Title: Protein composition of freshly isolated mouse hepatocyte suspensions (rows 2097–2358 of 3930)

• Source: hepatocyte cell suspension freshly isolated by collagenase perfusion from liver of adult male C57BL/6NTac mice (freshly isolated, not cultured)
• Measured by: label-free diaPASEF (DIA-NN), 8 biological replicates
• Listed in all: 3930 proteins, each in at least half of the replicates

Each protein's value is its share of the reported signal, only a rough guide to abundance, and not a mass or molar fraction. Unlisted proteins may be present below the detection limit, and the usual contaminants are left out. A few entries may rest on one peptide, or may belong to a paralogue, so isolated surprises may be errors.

rank	symbol	protein name	amount (ppm)
2097	Acp6	Lysophosphatidic acid phosphatase type 6	36
2098	Atp5mj	ATP synthase F(0) complex subunit j, mitochondrial	36
2099	Polr1g	DNA-directed RNA polymerase I subunit RPA34	36
2100	Sh3glb2	Endophilin-B2	36
2101	Gpatch11	G patch domain-containing protein 11	36
2102	Sap30bp	SAP30-binding protein	36
2103	Hsd17b2	Estradiol 17-beta-dehydrogenase 2	36
2104	Sparc	SPARC	36
2105	Retreg3	Reticulophagy regulator 3	36
2106	Slc25a1	Tricarboxylate transport protein, mitochondrial	36
2107	Ankrd46	Ankyrin repeat domain-containing protein 46	35
2108	Magix	PDZ domain-containing protein MAGIX	35
2109	Rpl38	Large ribosomal subunit protein eL38	35
2110	Copg1	Coatomer subunit gamma-1	35
2111	Lsm5	U6 snRNA-associated Sm-like protein LSm5	35
2112	Arl6ip4	ADP-ribosylation factor-like protein 6-interacting protein 4	35
2113	Ghr	Growth hormone receptor	35
2114	Paxx	Protein PAXX	35
2115	Napsa	Napsin-A	35
2116	Bckdhb	2-oxoisovalerate dehydrogenase subunit beta, mitochondrial	35
2117	Fkbp8	Peptidyl-prolyl cis-trans isomerase FKBP8	35
2118	Ppp1r14a	Protein phosphatase 1 regulatory subunit 14A	35
2119	FAM120A	Constitutive coactivator of PPAR-gamma-like protein 1	35
2120	Slc25a15	Mitochondrial ornithine transporter 1	35
2121	Rmdn1	Regulator of microtubule dynamics protein 1	35
2122	Q6PIU9	Uncharacterized protein FLJ45252 homolog	35
2123	Usf1/Usf2	Upstream stimulatory factor 1	35
2124	Adgre5	Adhesion G protein-coupled receptor E5	35
2125	Slc25a22	Mitochondrial glutamate carrier 1	35
2126	Fahd2a	Oxaloacetate tautomerase Fahd2a, mitochondrial	35
2127	Abcg2	Broad substrate specificity ATP-binding cassette transporter ABCG2	35
2128	Ran	GTP-binding nuclear protein Ran	35
2129	Pole3	DNA polymerase epsilon subunit 3	34
2130	Rbm27	RNA-binding protein 27	34
2131	Atf7ip	Activating transcription factor 7-interacting protein 1	34
2132	Dnajc24	DnaJ homolog subfamily C member 24	34
2133	Ythdf2	YTH domain-containing family protein 2	34
2134	Rap2c	Ras-related protein Rap-2c	34
2135	Atad1	Outer mitochondrial transmembrane helix translocase	34
2136	Ncbp3	Nuclear cap-binding protein subunit 3	34
2137	Hnrnpl	Heterogeneous nuclear ribonucleoprotein L	34
2138	Rtn1	Reticulon-1	34
2139	Casp8	Caspase-8	34
2140	Stab2	Stabilin-2	34
2141	Mzt1	Mitotic-spindle organizing protein 1	34
2142	Camk1	Calcium/calmodulin-dependent protein kinase type 1	34
2143	Slx9	Ribosome biogenesis protein SLX9 homolog	34
2144	Brd4	Bromodomain-containing protein 4	34
2145	Nedd4	E3 ubiquitin-protein ligase NEDD4	34
2146	Psmd5	26S proteasome non-ATPase regulatory subunit 5	34
2147	Spty2d1	Protein SPT2 homolog	34
2148	Iws1	Protein IWS1 homolog	34
2149	Rab10	Ras-related protein Rab-10	34
2150	Erap1	Endoplasmic reticulum aminopeptidase 1	34
2151	Bccip	BRCA2 and CDKN1A-interacting protein	34
2152	Ubxn8	UBX domain-containing protein 8	34
2153	Sltm	SAFB-like transcription modulator	34
2154	Msrb1	Methionine-R-sulfoxide reductase B1	33
2155	Itgb2	Integrin beta-2	33
2156	Znf318	Zinc finger protein 318	33
2157	Mprip	Myosin phosphatase Rho-interacting protein	33
2158	Mcee	Methylmalonyl-CoA epimerase, mitochondrial	33
2159	Cdhr5	Cadherin-related family member 5	33
2160	Mrps14	Small ribosomal subunit protein uS14m	33
2161	Papss2	Bifunctional 3'-phosphoadenosine 5'-phosphosulfate synthase 2	33
2162	Aox1	Aldehyde oxidase 1	33
2163	Sfr1	Swi5-dependent recombination DNA repair protein 1 homolog	33
2164	Psmb2	Proteasome subunit beta type-2	33
2165	Ccdc117	Coiled-coil domain-containing protein 117	33
2166	Ppfibp1	Liprin-beta-1	33
2167	Nol12	Nucleolar protein 12	33
2168	H2-Q10/H2-D1/H2-K1	H-2 class I histocompatibility antigen, Q10 alpha chain	33
2169	Akap8l	A-kinase anchor protein 8-like	33
2170	Usp10	Ubiquitin carboxyl-terminal hydrolase 10	33
2171	Dnajc21	DnaJ homolog subfamily C member 21	33
2172	Uqcc2	Ubiquinol-cytochrome c reductase complex assembly factor 2	33
2173	Agxt2	Alanine--glyoxylate aminotransferase 2, mitochondrial	33
2174	Parva	Alpha-parvin	33
2175	Cherp	Calcium homeostasis endoplasmic reticulum protein	33
2176	Srek1	Splicing regulatory glutamine/lysine-rich protein 1	33
2177	Tmem160	Transmembrane protein 160	33
2178	Gpd2	Glycerol-3-phosphate dehydrogenase, mitochondrial	33
2179	Ripk1	Receptor-interacting serine/threonine-protein kinase 1	33
2180	Syncrip	Heterogeneous nuclear ribonucleoprotein Q	33
2181	Bod1l/Bod1	Biorientation of chromosomes in cell division protein 1-like 1	33
2182	Dnph1	5-hydroxymethyl-dUMP N-hydrolase	33
2183	Cbx3/Cbx1	Chromobox protein homolog 3	33
2184	Rcn3	Reticulocalbin-3	33
2185	Ccar1	Cell division cycle and apoptosis regulator protein 1	33
2186	Yy1	Transcriptional repressor protein YY1	33
2187	Gstm6	Glutathione S-transferase Mu 6	33
2188	Iars2	Isoleucine--tRNA ligase, mitochondrial	33
2189	Cd44	CD44 antigen	33
2190	Commd6	COMM domain-containing protein 6	33
2191	Siglec1	Sialoadhesin	33
2192	Otud3	OTU domain-containing protein 3	32
2193	Ptbp1	Polypyrimidine tract-binding protein 1	32
2194	Fech	Ferrochelatase, mitochondrial	32
2195	Arcn1	Coatomer subunit delta	32
2196	Gemin2	Gem-associated protein 2	32
2197	Rars1	Arginine--tRNA ligase, cytoplasmic	32
2198	R3hcc1l	Coiled-coil domain-containing protein R3HCC1L	32
2199	Psmd6	26S proteasome non-ATPase regulatory subunit 6	32
2200	Cope	Coatomer subunit epsilon	32
2201	Mrc1	Macrophage mannose receptor 1	32
2202	Irgm1	Immunity-related GTPase family M protein 1	32
2203	Med21	Mediator of RNA polymerase II transcription subunit 21	32
2204	Cct7	T-complex protein 1 subunit eta	32
2205	Slc16a1	Monocarboxylate transporter 1	32
2206	Pcna	Proliferating cell nuclear antigen	32
2207	Anks4b	Ankyrin repeat and SAM domain-containing protein 4B	32
2208	Mrpl1	Large ribosomal subunit protein uL1m	32
2209	Abcc2	ATP-binding cassette sub-family C member 2	32
2210	Eng	Endoglin	32
2211	Rnps1	RNA-binding protein with serine-rich domain 1	32
2212	Cetn3	Centrin-3	32
2213	Golga5	Golgin subfamily A member 5	32
2214	Rps11	Small ribosomal subunit protein uS17	32
2215	Cpne1	Copine-1	32
2216	Palld	Palladin	32
2217	Q91WE4	UPF0729 protein C18orf32 homolog	32
2218	Bloc1s5	Biogenesis of lysosome-related organelles complex 1 subunit 5	32
2219	Dixdc1	Dixin	32
2220	Hsph1	Heat shock protein 105 kDa	32
2221	Saal1	Protein SAAL1	32
2222	Ywhah	14-3-3 protein eta	32
2223	Atp6v0d1	V-type proton ATPase subunit d 1	32
2224	Fkbp9	Peptidyl-prolyl cis-trans isomerase FKBP9	32
2225	Pdcd6ip	Programmed cell death 6-interacting protein	32
2226	Rnf115	E3 ubiquitin-protein ligase RNF115	32
2227	Sec61a1	Protein transport protein Sec61 subunit alpha isoform 1	32
2228	Pxn	Paxillin	32
2229	Cd99l2	CD99 antigen-like protein 2	32
2230	Apoc2	Apolipoprotein C-II	32
2231	Arl3	ADP-ribosylation factor-like protein 3	32
2232	Cmbl	Carboxymethylenebutenolidase homolog	32
2233	L2hgdh	L-2-hydroxyglutarate dehydrogenase, mitochondrial	32
2234	Specc1l	Cytospin-A	31
2235	Sike1	Suppressor of IKBKE 1	31
2236	Vps35	Vacuolar protein sorting-associated protein 35	31
2237	Qars1	Glutamine--tRNA ligase	31
2238	Cpt1a	Carnitine O-palmitoyltransferase 1, liver isoform	31
2239	Mvd	Diphosphomevalonate decarboxylase	31
2240	Fgfr1op2	FGFR1 oncogene partner 2 homolog	31
2241	Taf9	Transcription initiation factor TFIID subunit 9	31
2242	Alyref2	Aly/REF export factor 2	31
2243	Isoc1	Isochorismatase domain-containing protein 1	31
2244	Ndufaf5	Arginine-hydroxylase NDUFAF5, mitochondrial	31
2245	Surf4	Surfeit locus protein 4	31
2246	Tubb6	Tubulin beta-6 chain	31
2247	As3mt	Arsenite methyltransferase	31
2248	Gng11	Guanine nucleotide-binding protein G(I)/G(S)/G(O) subunit gamma-11	31
2249	Mrps28	Small ribosomal subunit protein bS1m	31
2250	Mug2	Murinoglobulin-2	31
2251	Gch1	GTP cyclohydrolase 1	31
2252	Lyve1	Lymphatic vessel endothelial hyaluronic acid receptor 1	31
2253	Sugt1	Protein SGT1 homolog	31
2254	Kras/Hras	GTPase KRas	31
2255	Zbtb7a	Zinc finger and BTB domain-containing protein 7A	31
2256	Notch2	Neurogenic locus notch homolog protein 2	31
2257	Capns1	Calpain small subunit 1	31
2258	Tab2	TGF-beta-activated kinase 1 and MAP3K7-binding protein 2	31
2259	Rbm26	RNA-binding protein 26	31
2260	Copb1	Coatomer subunit beta	31
2261	Ube2f	NEDD8-conjugating enzyme UBE2F	31
2262	Rpl18a	Large ribosomal subunit protein eL20	31
2263	Ahcyl1	S-adenosylhomocysteine hydrolase-like protein 1	31
2264	Ubxn4	UBX domain-containing protein 4	31
2265	Taf7	Transcription initiation factor TFIID subunit 7	30
2266	Dda1	DET1- and DDB1-associated protein 1	30
2267	Snrnp27	U4/U6.U5 small nuclear ribonucleoprotein 27 kDa protein	30
2268	Tcerg1	Transcription elongation regulator 1	30
2269	Ambp	Protein AMBP	30
2270	Mapre3	Microtubule-associated protein RP/EB family member 3	30
2271	Ndufaf3	NADH dehydrogenase [ubiquinone] 1 alpha subcomplex assembly factor 3	30
2272	Mphosph6	M-phase phosphoprotein 6	30
2273	Ifi30	Gamma-interferon-inducible lysosomal thiol reductase	30
2274	Dars1	Aspartate--tRNA ligase, cytoplasmic	30
2275	Acad8	Isobutyryl-CoA dehydrogenase, mitochondrial	30
2276	Tcf25	Ribosome quality control complex subunit TCF25	30
2277	Golm2	Protein GOLM2	30
2278	Clybl	Citramalyl-CoA lyase, mitochondrial	30
2279	Dhx15	ATP-dependent RNA helicase DHX15	30
2280	Sugp1	SURP and G-patch domain-containing protein 1	30
2281	Cdk12	Cyclin-dependent kinase 12	30
2282	Nmt1	Glycylpeptide N-tetradecanoyltransferase 1	30
2283	Psmb5	Proteasome subunit beta type-5	30
2284	Mtch2	Mitochondrial carrier homolog 2	30
2285	Jpt1	Jupiter microtubule associated homolog 1	30
2286	Tex264	Testis-expressed protein 264 homolog	30
2287	Fgf1	Fibroblast growth factor 1	30
2288	Ccser2	Serine-rich coiled-coil domain-containing protein 2	30
2289	Ctss	Cathepsin S	30
2290	Camp	Cathelicidin antimicrobial peptide	30
2291	Rtcb	RNA-splicing ligase RtcB homolog	30
2292	Vps25	Vacuolar protein-sorting-associated protein 25	30
2293	Galk1	Galactokinase	30
2294	Hras	GTPase HRas	30
2295	Ahsa1	Activator of 90 kDa heat shock protein ATPase homolog 1	30
2296	Drg1	Developmentally-regulated GTP-binding protein 1	29
2297	Polr2c	DNA-directed RNA polymerase II subunit RPB3	29
2298	Arpc1b	Actin-related protein 2/3 complex subunit 1B	29
2299	Snrpe	Small nuclear ribonucleoprotein E	29
2300	Meaf6	Chromatin modification-related protein MEAF6	29
2301	Gngt2	Guanine nucleotide-binding protein G(I)/G(S)/G(O) subunit gamma-T2	29
2302	Rnf213	E3 ubiquitin-protein ligase RNF213	29
2303	Rabl6	Rab-like protein 6	29
2304	Elovl2	Very long chain fatty acid elongase 2	29
2305	Dcps	m7GpppX diphosphatase	29
2306	Mical3	[F-actin]-monooxygenase MICAL3	29
2307	Vwa5a	von Willebrand factor A domain-containing protein 5A	29
2308	Med19	Mediator of RNA polymerase II transcription subunit 19	29
2309	Otub1	Ubiquitin thioesterase OTUB1	29
2310	Kars1	Lysine--tRNA ligase	29
2311	Tmed1	Transmembrane emp24 domain-containing protein 1	29
2312	Cyp8b1	7-alpha-hydroxycholest-4-en-3-one 12-alpha-hydroxylase	29
2313	Q922M7	Ashwin	29
2314	Dkc1	H/ACA ribonucleoprotein complex subunit DKC1	29
2315	Gak	Cyclin-G-associated kinase	29
2316	Hmg20a	High mobility group protein 20A	29
2317	Mapre1	Microtubule-associated protein RP/EB family member 1	29
2318	Numa1	Nuclear mitotic apparatus protein 1	29
2319	Kcmf1	E3 ubiquitin-protein ligase KCMF1	29
2320	Shank3	SH3 and multiple ankyrin repeat domains protein 3	29
2321	Ipo7	Importin-7	29
2322	Tmsb10	Thymosin beta-10	29
2323	Rnf149	E3 ubiquitin-protein ligase RNF149	29
2324	Rab18	Ras-related protein Rab-18	29
2325	Bcl10	B-cell lymphoma/leukemia 10	29
2326	Phrf1	PHD and RING finger domain-containing protein 1	28
2327	Wipf2	WAS/WASL-interacting protein family member 2	28
2328	Pgp	Glycerol-3-phosphate phosphatase	28
2329	Dnajc19	Mitochondrial import inner membrane translocase subunit TIM14	28
2330	Ltbr	Tumor necrosis factor receptor superfamily member 3	28
2331	Arf6	ADP-ribosylation factor 6	28
2332	Ftsj3	pre-rRNA 2'-O-ribose RNA methyltransferase FTSJ3	28
2333	Plekho2	Pleckstrin homology domain-containing family O member 2	28
2334	Trafd1	TRAF-type zinc finger domain-containing protein 1	28
2335	Nop58	Nucleolar protein 58	28
2336	Coq3	Ubiquinone biosynthesis O-methyltransferase, mitochondrial	28
2337	Sypl1	Synaptophysin-like protein 1	28
2338	Tbc1d8b	TBC1 domain family member 8B	28
2339	Fkbp4	Peptidyl-prolyl cis-trans isomerase FKBP4	28
2340	Tank	TRAF family member-associated NF-kappa-B activator	28
2341	Maco1	Macoilin	28
2342	Ngp	Neutrophilic granule protein	28
2343	Fam50a	Protein FAM50A	28
2344	Cggbp1	CGG triplet repeat-binding protein 1	28
2345	Plekha6	Pleckstrin homology domain-containing family A member 6	28
2346	Arfgap3	ADP-ribosylation factor GTPase-activating protein 3	28
2347	Rpl3	Large ribosomal subunit protein uL3	28
2348	Usf2	Upstream stimulatory factor 2	28
2349	Dhfr	Dihydrofolate reductase	28
2350	Bloc1s1	Biogenesis of lysosome-related organelles complex 1 subunit 1	28
2351	Paip2	Polyadenylate-binding protein-interacting protein 2	28
2352	Erbin	Erbin	28
2353	Ttc4	Tetratricopeptide repeat protein 4	28
2354	Oxsm	3-oxoacyl-[acyl-carrier-protein] synthase, mitochondrial	28
2355	Akr1e2	1,5-anhydro-D-fructose reductase	28
2356	Ncor1	Nuclear receptor corepressor 1	28
2357	Ptgr3	Prostaglandin reductase-3	28
2358	Hbs1l	HBS1-like protein	28